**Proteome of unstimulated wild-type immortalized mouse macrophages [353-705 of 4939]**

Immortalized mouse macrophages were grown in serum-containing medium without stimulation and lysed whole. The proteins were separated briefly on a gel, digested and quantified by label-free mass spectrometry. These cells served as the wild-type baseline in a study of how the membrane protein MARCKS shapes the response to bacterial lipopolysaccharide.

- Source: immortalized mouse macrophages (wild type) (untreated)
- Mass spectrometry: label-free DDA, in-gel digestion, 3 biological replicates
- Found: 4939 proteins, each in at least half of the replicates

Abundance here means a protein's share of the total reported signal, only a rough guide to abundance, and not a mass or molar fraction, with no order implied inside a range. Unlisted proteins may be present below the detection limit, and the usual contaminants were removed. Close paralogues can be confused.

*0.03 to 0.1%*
- Abce1
- Acaa1a
- Acaca
- Acat1
- Actn1
- Ahsa1
- Ak2
- Akr1b8
- Aldh18a1
- Aldoc
- Alyref
- Ampd2
- Anp32a
- Anp32b
- Anxa1
- Ap1b1
- Apex1
- Api5
- Arhgdib
- Arl8b
- Atp5f1c
- Atp5pb
- Atp5pd
- Blvrb
- Bzw1
- Bzw2
- Calm2
- Capza2
- Cd180
- Cd48
- Cdc37
- Cebpz
- Cherp
- Ckap5
- Clic1
- Cluh
- Copa
- Copb1
- Copg1
- Cox4i1
- Cstb
- Ctps1
- Cul2
- Cycs
- Cyfip1
- Dab2
- Ddb1
- Ddost
- Ddx17
- Ddx27
- Ddx6
- Dld
- Dlst
- Dnmt1
- Dock2
- Ecpas
- Efhd2
- Ehd4
- Eif2s2
- Eif3d
- Eif3f
- Eif3g
- Eif3i
- Eif3j1
- Eif3m
- Eif4g2
- Elavl1
- Elmo1
- Elp1
- Erp29
- Etf1
- Etfa
- Etfb
- F13a1
- Fabp4
- Farsa
- Farsb
- Fdps
- Fen1
- Glrx3
- Gmps
- Gnai2
- Gnb2
- Gstm1
- Gsto1
- Gtpbp4
- Gusb
- H2az2
- Hadha
- Hadhb
- Hdlbp
- Hint1
- Hk1
- Hk3
- Hmgb2
- Hmox1
- Hnrnpd
- Hsd17b12
- Idh1
- Idh3a
- Ifit1
- Inpp5d
- Inppl1
- Ints3
- Ipo7
- Khsrp
- Kpna2
- Kpna3
- Lars1
- Lrp1
- Lrpap1
- Lrrc59
- Lta4h
- Lyz2
- Macroh2a1
- Mapre1
- Mars1
- Mat2a
- Matr3
- Mcm3
- Mcm4
- Mcm5
- Mcm7
- Me2
- Mogs
- Mtap
- Myl12b
- Myl6
- Naa15
- Nampt
- Nars1
- Nasp
- Ncf2
- Ndufs1
- Niban2
- Nop2
- Nop58
- Npepps
- Nsf
- Nsfl1c
- Nsun2
- Numa1
- Nup93
- Oat
- Ogdh
- Ola1
- P10404 – MLV-related proviral Env polyprotein
- Padi4
- Paics
- Pak2
- Pbrm1
- Pcbp2
- Pdcd6ip
- Pdia4
- Pebp1
- Pepd
- Pfas
- Pgm1
- Pitrm1
- Pnkp
- Pno1
- Por
- Ppa1
- Ppid
- Ppp1ca
- Ppp2r5e
- Prdx2
- Prdx5
- Prpf19
- Prpf6
- Psma2
- Psma3
- Psma4
- Psma6
- Psmb1
- Psmb2
- Psmc1
- Psmc2
- Psmc3
- Psmc5
- Psmc6
- Psmd12
- Psmd13
- Psmd3
- Psmd6
- Psmd8
- Psme1
- Psme2
- Psme3
- Puf60
- Pus7
- Pycr2
- Q8R092 – Protein C1orf43 homolog
- Rab10
- Raly
- Ranbp1
- Rbbp7
- Rbm25
- Rcc2
- Rdh11
- Rfc4
- Riox2
- Rnpep
- Rpa1
- Rpap3
- Rpl10
- Rpl18a
- Rpl22
- Rpl22l1
- Rpl24
- Rpl27a
- Rpl30
- Rpl34
- Rpl35a
- Rpl38
- Rplp2
- Rps12
- Rps23
- Rps26
- Rps27
- Rps28
- Rrm1
- Rsl1d1
- Rtcb
- Samhd1
- Sar1b
- Scly
- Sdad1
- Sdha
- Sdhb
- Serbp1
- Serpinb6
- Sf3a1
- Slc25a11
- Slc25a3
- Slc3a2
- Smarca5
- Smc1a
- Smc4
- Snrpa
- Snrpb
- Snx3
- Sqor
- Srm
- Srpk1
- Srrt
- Srsf1
- Srsf3
- Srsf6
- Srsf7
- Sympk
- Tars1
- Thoc5
- Tnpo1
- Tomm34
- Top1
- Tpr
- Trap1
- Tsnax
- Uba2
- Ube2n
- Ube2v1
- Uggt1
- Ugp2
- Umps
- Upf1
- Uqcrc1
- Uqcrc2
- Vapa
- Vat1
- Vcl
- Vma21
- Ywhag
- Ywhah
- Zc3hav1

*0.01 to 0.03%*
- Abcf1
- Abcf2
- Acsl4
- Adss2
- Aldh9a1
- Arpc1b
- Arpc3
- Asns
- Atxn10
- Blmh
- Bop1
- Cbr1
- Cdk1
- Chd4
- Cmpk1
- Coro1c
- Cox6c
- Ctss
- Dnaja1
- Dnm1l
- Eif2a
- Eif3h
- Eif4e
- Eif6
- Fkbp1a
- Fus
- Gclm
- Gspt1
- Hnrnpa0
- Hprt1
- Hsd17b4
- Ilf2
- Ipo4
- Kif5b
- Lap3
- Lnpk
- Lyar
- Mapk1
- Mta2
- Mvp
- Myg1
- Myo5a
- Nat10
- Ndufa4
- Nup98
- Pck2
- Pdhb
- Pgls
- Pla2g4a
- Pnp
- Prdx3
- Psmb3
- Psmb5
- Pygb
- Rab1a
- Rab5c
- Ranbp2
- Rbm39
- Rbm4
- Rhoa
- Rps21
- Selenbp1
- Sf3b3
- Sil1
- Snrpa1
- Snrpd1
- Snrpd2
- Snx1
- Tardbp
- Thyn1
- Ttll12
- Tubb6
- Txnl1
- U2af2
- Usp5
- Vdac3
- Vps13c
- Xrn2